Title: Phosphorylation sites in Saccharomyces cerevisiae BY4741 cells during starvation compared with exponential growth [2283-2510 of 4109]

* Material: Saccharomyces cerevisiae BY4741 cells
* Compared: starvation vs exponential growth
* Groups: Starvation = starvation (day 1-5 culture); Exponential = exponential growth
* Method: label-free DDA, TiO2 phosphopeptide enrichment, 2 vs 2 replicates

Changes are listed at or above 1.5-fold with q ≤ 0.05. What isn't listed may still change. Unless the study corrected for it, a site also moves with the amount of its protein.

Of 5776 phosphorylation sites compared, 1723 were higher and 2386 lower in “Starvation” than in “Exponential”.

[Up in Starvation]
* PDC1 S531, Pyruvate decarboxylase isozyme 1 [P06169] — 4.2-fold, 2/2 agree, q=0.003
* NOP13 S101, Nucleolar protein 13 [P53883] — 4.2-fold, 2/2 agree, q=0.001
* MAM3 S523, Protein MAM3 [Q12296] — 4.2-fold, 2/2 agree, q=0.0006
* TIF5 T191, Eukaryotic translation initiation factor 5 [P38431] — 4.2-fold, 2/2 agree, q=0.001
* JIP4 S775, Uncharacterized protein JIP4 [Q03361] — 4.2-fold, 2/2 agree, q=0.001
* FAA1 S622, Long-chain-fatty-acid--CoA ligase 1 [P30624] — 4.2-fold, 2/2 agree, q=0.002
* NET1 S1026, Nucleolar protein NET1 [P47035] — 4.2-fold, 2/2 agree, q=0.002
* HEK2 S362, Heterogeneous nuclear rnp K-like protein 2 [P38199] — 4.2-fold, 2/2 agree, q=0.0008
* AHA1 S173, Hsp90 co-chaperone AHA1 [Q12449] — 4.2-fold, 2/2 agree, q=0.002
* PAL1 T23, Protein PAL1 [Q05518] — 4.2-fold, 2/2 agree, q=0.002
* YMR181C T2, Uncharacterized protein YMR181C [Q03231] — 4.2-fold, 2/2 agree, q=0.002
* AKL1 S541, Serine/threonine-protein kinase AKL1 [P38080] — 4.2-fold, 2/2 agree, q=0.0008
* SLM1 S612, Phosphatidylinositol 4,5-bisphosphate-binding protein SLM1 [P40485] — 4.2-fold, 2/2 agree, q=0.03
* YLR257W T68, Uncharacterized protein YLR257W [Q06146] — 4.2-fold, 2/2 agree, q=0.02
* AGP1 S101, General amino acid permease AGP1 [P25376] — 4.2-fold, 2/2 agree, q=0.01
* ASK1 S134, DASH complex subunit ASK1 [P35734] — 4.2-fold, 2/2 agree, q=0.002
* VAC7 T230, Vacuolar segregation protein 7 [P53950] — 4.1-fold, 2/2 agree, q=0.008
* NCE102 T162, Non-classical export protein 2 [Q12207] — 4.1-fold, 2/2 agree, q=0.001
* YPK2 S669, Serine/threonine-protein kinase YPK2/YKR2 [P18961] — 4.1-fold, 2/2 agree, q=0.004
* HEK2 S360, Heterogeneous nuclear rnp K-like protein 2 [P38199] — 4.1-fold, 2/2 agree, q=0.0008
* HRR25 S330, Casein kinase I homolog HRR25 [P29295] — 4.1-fold, 2/2 agree, q=0.001
* SSA1 T492, Heat shock protein SSA1 [P10591] — 4.1-fold, 2/2 agree, q=0.002
* CDC33 S15, Eukaryotic translation initiation factor 4E [P07260] — 4.1-fold, 2/2 agree, q=0.0009
* SWH1 S442, Oxysterol-binding protein homolog 1 [P35845] — 4.1-fold, 2/2 agree, q=0.003
* PIN4 S191, RNA-binding protein PIN4 [P34217] — 4.1-fold, 2/2 agree, q=0.0009
* MAF1 S177, Repressor of RNA polymerase III transcription MAF1 [P41910] — 4.1-fold, 2/2 agree, q=0.006
* ABP140 S201, tRNA(Thr) (cytosine(32)-N(3))-methyltransferase [Q08641] — 4.1-fold, 2/2 agree, q=0.001
* LCB4 T468, Sphingoid long chain base kinase 4 [Q12246] — 4.1-fold, 2/2 agree, q=0.002
* IRA2 S433, Inhibitory regulator protein IRA2 [P19158] — 4.1-fold, 2/2 agree, q=0.002
* LCB4 S454, Sphingoid long chain base kinase 4 [Q12246] — 4.1-fold, 2/2 agree, q=0.003
* SEC31 S977, Protein transport protein SEC31 [P38968] — 4.1-fold, 2/2 agree, q=0.002
* BDF1 T5, Bromodomain-containing factor 1 [P35817] — 4.1-fold, 2/2 agree, q=0.004
* HRD1 S478, ERAD-associated E3 ubiquitin-protein ligase HRD1 [Q08109] — 4.1-fold, 2/2 agree, q=0.002
* ABP1 S313, Actin-binding protein [P15891] — 4.1-fold, 2/2 agree, q=0.01
* MIG1 S278, Regulatory protein MIG1 [P27705] — 4.1-fold, 2/2 agree, q=0.002
* SHM2 S6, Serine hydroxymethyltransferase, cytosolic [P37291] — 4-fold, 2/2 agree, q=0.002
* REG1 S570, Resistance to glucose repression protein 1 [Q00816] — 4-fold, 2/2 agree, q=0.004
* ENT1 T386, Epsin-1 [Q12518] — 4-fold, 2/2 agree, q=0.001
* HRK1 S122, Serine/threonine-protein kinase HRK1 [Q08732] — 4-fold, 2/2 agree, q=0.008
* INO80 S420, Chromatin-remodeling ATPase INO80 [P53115] — 4-fold, 2/2 agree, q=0.001
* KKQ8 S19, Probable serine/threonine-protein kinase KKQ8 [P36004] — 4-fold, 2/2 agree, q=0.004
* RPS31 S122, Ubiquitin-ribosomal protein eS31 fusion protein [P05759] — 4-fold, 2/2 agree, q=0.001
* YGR250C S482 and/or T486, Uncharacterized RNA-binding protein YGR250C [P53316] — 4-fold, 2/2 agree, q=0.0009
* NUM1 S1464, Nuclear migration protein NUM1 [Q00402] — 4-fold, 2/2 agree, q=0.001
* FAS2 S958, Fatty acid synthase subunit alpha [P19097] — 4-fold, 2/2 agree, q=0.002
* RFM1 S82, Repression factor of MSEs protein 1 [Q12192] — 3.9-fold, 2/2 agree, q=0.002
* THO1 S22, Protein THO1 [P40040] — 3.9-fold, 2/2 agree, q=0.002
* ELG1 S6, Telomere length regulation protein ELG1 [Q12050] — 3.9-fold, 2/2 agree, q=0.003
* SUI3 S112, Eukaryotic translation initiation factor 2 subunit beta [P09064] — 3.9-fold, 2/2 agree, q=0.001
* BCH1 S513, Protein BCH1 [Q05029] — 3.9-fold, 2/2 agree, q=0.002
* SQS1 S334, Protein SQS1 [P53866] — 3.9-fold, 2/2 agree, q=0.04
* DBP5 S28, ATP-dependent RNA helicase DBP5 [P20449] — 3.9-fold, 2/2 agree, q=0.002
* SNF1 S632, Carbon catabolite-derepressing protein kinase [P06782] — 3.9-fold, 2/2 agree, q=0.001
* SUM1 T697, Suppressor of mar1-1 protein [P46676] — 3.9-fold, 2/2 agree, q=0.003
* DGA1 S17, Diacylglycerol O-acyltransferase 1 [Q08650] — 3.9-fold, 2/2 agree, q=0.008
* GRS1 T689, Glycine--tRNA ligase 1, mitochondrial [P38088] — 3.9-fold, 2/2 agree, q=0.001
* KEL1 S25, Kelch repeat-containing protein 1 [P38853] — 3.9-fold, 2/2 agree, q=0.002
* TCO89 S355, Target of rapamycin complex 1 subunit TCO89 [Q08921] — 3.9-fold, 2/2 agree, q=0.002
* CTR9 S977, RNA polymerase-associated protein CTR9 [P89105] — 3.9-fold, 2/2 agree, q=0.01
* TAF7 S325, Transcription initiation factor TFIID subunit 7 [Q05021] — 3.9-fold, 2/2 agree, q=0.002
* ATG13 S461, Autophagy-related protein 13 [Q06628] — 3.9-fold, 2/2 agree, q=0.003
* PFK1 S189, ATP-dependent 6-phosphofructokinase subunit alpha [P16861] — 3.9-fold, 2/2 agree, q=0.0007
* ABP1 S365, Actin-binding protein [P15891] — 3.9-fold, 2/2 agree, q=0.002
* TDA1 T504, Serine/threonine-protein kinase TDA1 [Q03533] — 3.9-fold, 2/2 agree, q=0.001
* CUE5 S188, Ubiquitin-binding protein CUE5 [Q08412] — 3.9-fold, 2/2 agree, q=0.007
* ASK1 S118, DASH complex subunit ASK1 [P35734] — 3.8-fold, 2/2 agree, q=0.008
* SYG1 S147, Protein SYG1 [P40528] — 3.8-fold, 2/2 agree, q=0.007
* RDS2 S63, Regulator of drug sensitivity 2 [P19541] — 3.8-fold, 2/2 agree, q=0.005
* SKO1 S399, CRE-binding bZIP protein SKO1 [Q02100] — 3.8-fold, 2/2 agree, q=0.001
* ZEO1 T22, Protein ZEO1 [Q08245] — 3.8-fold, 2/2 agree, q=0.002
* TDA1 T513, Serine/threonine-protein kinase TDA1 [Q03533] — 3.8-fold, 2/2 agree, q=0.01
* LEO1 S105, RNA polymerase-associated protein LEO1 [P38439] — 3.8-fold, 2/2 agree, q=0.001
* BAP2 S16, Leu/Val/Ile amino-acid permease [P38084] — 3.8-fold, 2/2 agree, q=0.001
* MAP2 S35, Methionine aminopeptidase 2 [P38174] — 3.8-fold, 2/2 agree, q=0.002
* SOK1 S245, Protein SOK1 [P40317] — 3.8-fold, 2/2 agree, q=0.001
* STE20 S924, Serine/threonine-protein kinase STE20 [Q03497] — 3.8-fold, 2/2 agree, q=0.005
* RGA1 S388, Rho-type GTPase-activating protein 1 [P39083] — 3.8-fold, 2/2 agree, q=0.004
* SEC16 S370, COPII coat assembly protein SEC16 [P48415] — 3.8-fold, 2/2 agree, q=0.001
* FUM1 T122, Fumarate hydratase, mitochondrial [P08417] — 3.8-fold, 2/2 agree, q=0.002
* PIG2 S296, GSY2-interacting protein PIG2 [P40187] — 3.8-fold, 2/2 agree, q=0.001
* BZZ1 S476, Protein BZZ1 [P38822] — 3.8-fold, 2/2 agree, q=0.006
* NSG2 S18, Protein NSG2 [P53898] — 3.8-fold, 2/2 agree, q=0.003
* EAF3 S203, Chromatin modification-related protein EAF3 [Q12432] — 3.8-fold, 2/2 agree, q=0.01
* CYC8 S866, General transcriptional corepressor CYC8 [P14922] — 3.7-fold, 2/2 agree, q=0.001
* ADR1 S230, Regulatory protein ADR1 [P07248] — 3.7-fold, 2/2 agree, q=0.0009
* TIF4631 S908, Eukaryotic initiation factor 4F subunit p150 [P39935] — 3.7-fold, 2/2 agree, q=0.002
* MIG1 S314, Regulatory protein MIG1 [P27705] — 3.7-fold, 2/2 agree, q=0.0009
* CHO1 T54, CDP-diacylglycerol--serine O-phosphatidyltransferase [P08456] — 3.7-fold, 2/2 agree, q=0.002
* DSF2 S132, Protein DSF2 [P38213] — 3.7-fold, 2/2 agree, q=0.002
* TIF4632 T196, Eukaryotic initiation factor 4F subunit p130 [P39936] — 3.7-fold, 2/2 agree, q=0.001
* BIT2 S137, Probable target of rapamycin complex 2 subunit BIT2 [P38346] — 3.7-fold, 2/2 agree, q=0.002
* AVO2 S350, Target of rapamycin complex 2 subunit AVO2 [Q04749] — 3.7-fold, 2/2 agree, q=0.001
* BUD7 S652, Bud site selection protein 7 [Q08754] — 3.7-fold, 2/2 agree, q=0.005
* INP52 S1082, Polyphosphatidylinositol phosphatase INP52 [P50942] — 3.7-fold, 2/2 agree, q=0.001
* HAL9 S934, Halotolerance protein 9 [Q12180] — 3.7-fold, 2/2 agree, q=0.007
* CDC25 S580, Cell division control protein 25 [P04821] — 3.7-fold, 2/2 agree, q=0.001
* VPS17 S536, Vacuolar protein sorting-associated protein 17 [P32913] — 3.7-fold, 2/2 agree, q=0.004
* SDS23 S9, Protein SDS23 [P53172] — 3.7-fold, 2/2 agree, q=0.002
* SOD1 S103, Superoxide dismutase [Cu-Zn] [P00445] — 3.7-fold, 2/2 agree, q=0.001
* RTG3 S246, Retrograde regulation protein 3 [P38165] — 3.7-fold, 2/2 agree, q=0.009
* YLR177W T235, Uncharacterized protein YLR177W [Q06251] — 3.6-fold, 2/2 agree, q=0.002
* EIS1 S828, Eisosome protein 1 [Q05050] — 3.6-fold, 2/2 agree, q=0.0008
* SEC31 S974, Protein transport protein SEC31 [P38968] — 3.6-fold, 2/2 agree, q=0.001
* YGR250C S485, Uncharacterized RNA-binding protein YGR250C [P53316] — 3.6-fold, 2/2 agree, q=0.002
* FUN19 S5, SWIRM domain-containing protein FUN19 [P28003] — 3.6-fold, 2/2 agree, q=0.002
* CCT3 S257, T-complex protein 1 subunit gamma [P39077] — 3.6-fold, 2/2 agree, q=0.004
* SLA1 T904, Actin cytoskeleton-regulatory complex protein SLA1 [P32790] — 3.6-fold, 2/2 agree, q=0.007
* IGO2 S63, mRNA stability protein IGO2 [Q9P305] — 3.6-fold, 2/2 agree, q=0.001
* AIM3 S868, Altered inheritance of mitochondria protein 3 [P38266] — 3.6-fold, 2/2 agree, q=0.003
* SBE22 S45, Protein SBE22 [P38814] — 3.6-fold, 2/2 agree, q=0.001
* MCK1 Y199, Protein kinase MCK1 [P21965] — 3.6-fold, 2/2 agree, q=0.002
* DED1 S369, ATP-dependent RNA helicase DED1 [P06634] — 3.6-fold, 2/2 agree, q=0.004
* SAP155 S55, SIT4-associating protein SAP155 [P43612] — 3.6-fold, 2/2 agree, q=0.001
* RHO4 S196, GTP-binding protein RHO4 [Q00246] — 3.6-fold, 2/2 agree, q=0.002

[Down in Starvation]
* POL1 S31, DNA polymerase alpha catalytic subunit A [P13382] — 4.1-fold, 2/2 agree, q=0.02
* PHO91 S312, Low-affinity phosphate transporter PHO91 [P27514] — 4.1-fold, 2/2 agree, q=0.0009
* PTC2 T380, Protein phosphatase 2C homolog 2 [P39966] — 4.1-fold, 2/2 agree, q=0.0007
* ACF4 S165, Assembly-complementing factor 4 [P47129] — 4.1-fold, 2/2 agree, q=0.01
* RRP36 S14, rRNA biogenesis protein RRP36 [Q12481] — 4.1-fold, 2/2 agree, q=0.004
* NUP1 S765, Nucleoporin NUP1 [P20676] — 4.1-fold, 2/2 agree, q=0.002
* NUP53 S101, Nucleoporin NUP53 [Q03790] — 4.1-fold, 2/2 agree, q=0.002
* YCR023C S313, Major facilitator superfamily domain-containing protein YCR023C [P25351] — 4.1-fold, 2/2 agree, q=0.001
* SNG1 T91, Nitrosoguanidine resistance protein SNG1 [P46950] — 4-fold, 2/2 agree, q=0.002
* RIM15 S1764, Serine/threonine-protein kinase RIM15 [P43565] — 4-fold, 2/2 agree, q=0.001
* GLN1 S315, Glutamine synthetase [P32288] — 4-fold, 2/2 agree, q=0.002
* CDC3 T47, Cell division control protein 3 [P32457] — 4-fold, 2/2 agree, q=0.003
* ALR1 S850, Magnesium transporter ALR1 [Q08269] — 4-fold, 2/2 agree, q=0.003
* SET2 S522, Histone-lysine N-methyltransferase, H3 lysine-36 specific [P46995] — 4-fold, 2/2 agree, q=0.001
* SEC4 S201, Ras-related protein SEC4 [P07560] — 4-fold, 2/2 agree, q=0.001
* PGK1 T331, Phosphoglycerate kinase [P00560] — 4-fold, 2/2 agree, q=0.001
* NSG2 S90, Protein NSG2 [P53898] — 4-fold, 2/2 agree, q=0.005
* IGO2 S107, mRNA stability protein IGO2 [Q9P305] — 4-fold, 2/2 agree, q=0.002
* MAK21 S73, Ribosome biogenesis protein MAK21 [Q12176] — 4-fold, 2/2 agree, q=0.002
* TSR1 S358, Ribosome biogenesis protein TSR1 [Q07381] — 4-fold, 2/2 agree, q=0.0008
* ECM3 S350, Protein ECM3 [Q99252] — 4-fold, 2/2 agree, q=0.001
* KCS1 S581, Inositol hexakisphosphate kinase 1 [Q12494] — 4-fold, 2/2 agree, q=0.004
* TY1B-NL1 S964, Transposon Ty1-NL1 Gag-Pol polyprotein [Q12112] — 4-fold, 2/2 agree, q=0.005
* PMD1 S1612, Negative regulator of sporulation PMD1 [P32634] — 4-fold, 2/2 agree, q=0.003
* PAL1 S121, Protein PAL1 [Q05518] — 4-fold, 2/2 agree, q=0.002
* BEM3 S308, GTPase-activating protein BEM3 [P32873] — 4-fold, 2/2 agree, q=0.002
* ECM3 S338, Protein ECM3 [Q99252] — 4-fold, 2/2 agree, q=0.0009
* PAR32 S39, Protein PAR32 [Q12515] — 4-fold, 2/2 agree, q=0.0008
* APM4 S181, AP-2 complex subunit mu [Q99186] — 4-fold, 2/2 agree, q=0.002
* KIN2 S609, Serine/threonine-protein kinase KIN2 [P13186] — 4-fold, 2/2 agree, q=0.005
* ATG13 S360, Autophagy-related protein 13 [Q06628] — 4-fold, 2/2 agree, q=0.002
* PUF2 S876, mRNA-binding protein PUF2 [Q12221] — 4-fold, 2/2 agree, q=0.007
* BSC6 S41, Bypass of stop codon protein 6 [Q08280] — 4-fold, 2/2 agree, q=0.001
* BNI5 S340, Bud neck protein 5 [P53890] — 4-fold, 2/2 agree, q=0.001
* DRE2 S206, Fe-S cluster assembly protein DRE2 [P36152] — 4-fold, 2/2 agree, q=0.001
* RAV1 S1211, Regulator of V-ATPase in vacuolar membrane protein 1 [P47104] — 3.9-fold, 2/2 agree, q=0.007
* SKG3 S27 and/or S31, Protein SKG3 [Q06315] — 3.9-fold, 2/2 agree, q=0.006
* YEL043W S582, Uncharacterized protein YEL043W [P32618] — 3.9-fold, 2/2 agree, q=0.002
* SAC7 S491, GTPase-activating protein SAC7 [P17121] — 3.9-fold, 2/2 agree, q=0.002
* RPL19B S30, Large ribosomal subunit protein eL19 [P0CX83] — 3.9-fold, 2/2 agree, q=0.003
* EFR3 S771, Protein EFR3 [Q03653] — 3.9-fold, 2/2 agree, q=0.0007
* GIS4 S707, Protein GIS4 [Q04233] — 3.9-fold, 2/2 agree, q=0.001
* NOT5 T306, General negative regulator of transcription subunit 5 [Q12514] — 3.9-fold, 2/2 agree, q=0.004
* NHA1 T490, Na(+)/H(+) antiporter [Q99271] — 3.9-fold, 2/2 agree, q=0.001
* SEC8 S16, Exocyst complex component SEC8 [P32855] — 3.9-fold, 2/2 agree, q=0.0009
* YPK1 S71, Serine/threonine-protein kinase YPK1 [P12688] — 3.9-fold, 2/2 agree, q=0.001
* BAP2 S24, Leu/Val/Ile amino-acid permease [P38084] — 3.9-fold, 2/2 agree, q=0.03
* YEL1 T50, Guanine-nucleotide exchange factor YEL1 [P34225] — 3.9-fold, 2/2 agree, q=0.02
* SUB1 S119, RNA polymerase II transcriptional coactivator SUB1 [P54000] — 3.9-fold, 2/2 agree, q=0.002
* STE20 T172, Serine/threonine-protein kinase STE20 [Q03497] — 3.9-fold, 2/2 agree, q=0.0008
* SIP1 S209, SNF1 protein kinase subunit beta-1 [P32578] — 3.9-fold, 2/2 agree, q=0.003
* ISW1 S760, ISWI chromatin-remodeling complex ATPase ISW1 [P38144] — 3.9-fold, 2/2 agree, q=0.002
* TRK1 S414, High-affinity potassium transport protein [P12685] — 3.9-fold, 2/2 agree, q=0.002
* TY1B-PR3 S1081, Transposon Ty1-PR3 Gag-Pol polyprotein [P0C2J1] — 3.8-fold, 2/2 agree, q=0.002
* RTG3 S269, Retrograde regulation protein 3 [P38165] — 3.8-fold, 2/2 agree, q=0.005
* BUD9 S406, Bud site selection protein 9 [P53226] — 3.8-fold, 2/2 agree, q=0.008
* SSK2 S74, MAP kinase kinase kinase SSK2 [P53599] — 3.8-fold, 2/2 agree, q=0.002
* SLA1 S486, Actin cytoskeleton-regulatory complex protein SLA1 [P32790] — 3.8-fold, 2/2 agree, q=0.002
* SYH1 T31, SMY2 homolog 2 [Q02875] — 3.8-fold, 2/2 agree, q=0.0009
* RIM15 S774, Serine/threonine-protein kinase RIM15 [P43565] — 3.8-fold, 2/2 agree, q=0.002
* MYO2 T1132, Myosin-2 [P19524] — 3.8-fold, 2/2 agree, q=0.002
* GIP3 S143, GLC7-interacting protein 3 [Q03016] — 3.8-fold, 2/2 agree, q=0.0009
* BOI1 S209, BEM1-interacting protein 1 [P38041] — 3.8-fold, 2/2 agree, q=0.003
* AME1 S41, Inner kinetochore subunit AME1 [P38313] — 3.8-fold, 2/2 agree, q=0.003
* KRI1 S486, Protein KRI1 [P42846] — 3.8-fold, 2/2 agree, q=0.004
* JJJ1 T504, J protein JJJ1 [P53863] — 3.8-fold, 2/2 agree, q=0.004
* SLA1 S449, Actin cytoskeleton-regulatory complex protein SLA1 [P32790] — 3.8-fold, 2/2 agree, q=0.007
* MAK21 S971 and/or S972, Ribosome biogenesis protein MAK21 [Q12176] — 3.8-fold, 2/2 agree, q=0.04
* XRN1 S1510, 5'-3' exoribonuclease 1 [P22147] — 3.8-fold, 2/2 agree, q=0.002
* SAS10 S339, Something about silencing protein 10 [Q12136] — 3.8-fold, 2/2 agree, q=0.0008
* IML2 T380, Inclusion body clearance protein IML2 [P47031] — 3.8-fold, 2/2 agree, q=0.004
* CYC8 S780, General transcriptional corepressor CYC8 [P14922] — 3.8-fold, 2/2 agree, q=0.002
* YLR257W S129, Uncharacterized protein YLR257W [Q06146] — 3.8-fold, 2/2 agree, q=0.002
* FPK1 S140, Flippase kinase 1 [P53739] — 3.8-fold, 2/2 agree, q=0.003
* YGR126W S155, Uncharacterized protein YGR126W [P53274] — 3.8-fold, 2/2 agree, q=0.0008
* BBP1 S194, Spindle pole component BBP1 [Q12365] — 3.8-fold, 2/2 agree, q=0.002
* NVJ2 S717, Nucleus-vacuole junction protein 2 [Q06833] — 3.8-fold, 2/2 agree, q=0.002
* SPT6 S155, Transcription elongation factor SPT6 [P23615] — 3.8-fold, 2/2 agree, q=0.03
* BIR1 S477, Chromosomal passenger complex protein BIR1 [P47134] — 3.8-fold, 2/2 agree, q=0.003
* RFC1 T63, Replication factor C subunit 1 [P38630] — 3.8-fold, 2/2 agree, q=0.01
* VPS54 S69 and/or S72, Vacuolar protein sorting-associated protein 54 [Q12071] — 3.8-fold, 2/2 agree, q=0.001
* CBF5 S399, H/ACA ribonucleoprotein complex subunit CBF5 [P33322] — 3.7-fold, 2/2 agree, q=0.003
* SPA2 S254, Protein SPA2 [P23201] — 3.7-fold, 2/2 agree, q=0.002
* BOI2 S18, BEM1-interacting protein 2 [P39969] — 3.7-fold, 2/2 agree, q=0.006
* RPL17A S65, Large ribosomal subunit protein uL22A [P05740] — 3.7-fold, 2/2 agree, q=0.005
* BNI4 S618, Protein BNI4 [P53858] — 3.7-fold, 2/2 agree, q=0.005
* CDC9 S75, DNA ligase 1 [P04819] — 3.7-fold, 2/2 agree, q=0.003
* TNA1 T66, High-affinity nicotinic acid transporter [P53322] — 3.7-fold, 2/2 agree, q=0.03
* RAD5 S130, DNA repair protein RAD5 [P32849] — 3.7-fold, 2/2 agree, q=0.001
* EAF1 S969, Chromatin modification-related protein EAF1 [Q06337] — 3.7-fold, 2/2 agree, q=0.002
* ITR1 S55, Myo-inositol transporter 1 [P30605] — 3.7-fold, 2/2 agree, q=0.006
* RIM101 S287, pH-response transcription factor pacC/RIM101 [P33400] — 3.7-fold, 2/2 agree, q=0.002
* MBF1 S143, Multiprotein-bridging factor 1 [O14467] — 3.7-fold, 2/2 agree, q=0.004
* VIP1 S1121, Inositol hexakisphosphate and diphosphoinositol-pentakisphosphate kinase [Q06685] — 3.7-fold, 2/2 agree, q=0.01
* CDC24 S739, Cell division control protein 24 [P11433] — 3.7-fold, 2/2 agree, q=0.04
* JSN1 S157, Protein JSN1 [P47135] — 3.7-fold, 2/2 agree, q=0.002
* SEC16 S768, COPII coat assembly protein SEC16 [P48415] — 3.7-fold, 2/2 agree, q=0.002
* SPA2 S820, Protein SPA2 [P23201] — 3.7-fold, 2/2 agree, q=0.002
* MMS4 S61, Crossover junction endonuclease MMS4 [P38257] — 3.7-fold, 2/2 agree, q=0.003
* MAK21 S977 and/or S978, Ribosome biogenesis protein MAK21 [Q12176] — 3.7-fold, 2/2 agree, q=0.05
* RRP14 S239, Ribosomal RNA-processing protein 14 [P36080] — 3.7-fold, 2/2 agree, q=0.002
* KCS1 S396, Inositol hexakisphosphate kinase 1 [Q12494] — 3.7-fold, 2/2 agree, q=0.02
* PXL1 S63, Paxillin-like protein 1 [P36166] — 3.7-fold, 2/2 agree, q=0.002
* DGR2 S93, 2-deoxy-glucose resistant protein 2 [P32330] — 3.7-fold, 2/2 agree, q=0.009
* YDR239C S361, Uncharacterized protein YDR239C [Q03780] — 3.7-fold, 2/2 agree, q=0.01
* WRS1 S19, Tryptophan--tRNA ligase, cytoplasmic [Q12109] — 3.6-fold, 2/2 agree, q=0.009
* SAP190 S857, SIT4-associating protein SAP190 [P36123] — 3.6-fold, 2/2 agree, q=0.002
* VSB1 S149, Vacuolar basic amino acid transporter VSB1 [P53273] — 3.6-fold, 2/2 agree, q=0.005
* POM152 S25, Nucleoporin POM152 [P39685] — 3.6-fold, 2/2 agree, q=0.006
* KEL1 S596, Kelch repeat-containing protein 1 [P38853] — 3.6-fold, 2/2 agree, q=0.002
* HIP1 S54, Histidine permease [P06775] — 3.6-fold, 2/2 agree, q=0.01
* VMA2 S4, V-type proton ATPase subunit B [P16140] — 3.6-fold, 2/2 agree, q=0.001
* MDS3 S693, Negative regulator of sporulation MDS3 [P53094] — 3.6-fold, 2/2 agree, q=0.001
* SKG3 S592, Protein SKG3 [Q06315] — 3.6-fold, 2/2 agree, q=0.003